## IGHV1-69D – Immunoglobulin heavy variable 1-69D in Homo sapiens [A0A0B4J2H0]

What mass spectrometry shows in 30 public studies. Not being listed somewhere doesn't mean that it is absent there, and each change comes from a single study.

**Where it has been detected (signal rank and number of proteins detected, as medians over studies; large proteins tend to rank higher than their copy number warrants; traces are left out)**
* blood plasma (Homo sapiens with Severe acute respiratory syndrome coronavirus 2) [#130 of 290 (1 study)]
* blood [#250 of 710 (1 study)]
* blood plasma [#180 of 370 (10 studies, middle half 120 to 230)]
* thoracic aorta [#800 of 6800 (1 study)]
* exhaled breath condensate (Homo sapiens with Mycobacterium tuberculosis) [#150 of 240 (1 study)]
* exhaled breath condensate [#160 of 270 (1 study)]
* blood serum [#220 of 440 (3 studies, 180 to 220)]
* wound fluid [#280 of 750 (1 study)]
* vitreous humor [#280 of 560 (1 study)]
* aqueous humor [#440 of 1300 (2 studies, 160 to 720)]
* tear fluid [#780 of 2400 (2 studies, 600 to 970)]
* cerebrospinal fluid [#560 of 1100 (2 studies, 390 to 730)]
* melanoma [#1700 of 7300 (1 study)]
* left ventricle myocardium [#1200 of 2800 (1 study)]
* urine [#1300 of 2300 (1 study)]
* ovarian tumor [#2300 of 6400 (1 study)]

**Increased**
* active pulmonary tuberculosis vs healthy controls [blood serum from people]: 2.3× (n=10)

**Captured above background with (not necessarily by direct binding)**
* C5a peptidase pull-down vs GFP alone, undiluted plasma [Strep-Tactin pull-downs from pooled human blood plasma]: quantified only in C5AP undiluted (n=3, technical repeats)
* C5a peptidase pull-down vs GFP alone, plasma diluted to 50% [Strep-Tactin pull-downs from pooled human blood plasma]: quantified only in C5AP 50% (n=3, technical repeats)

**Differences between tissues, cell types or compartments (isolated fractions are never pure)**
* EV-rich SEC fraction vs bulk protein SEC fraction [Homo sapiens ascites]: 4.9× lower (n=12)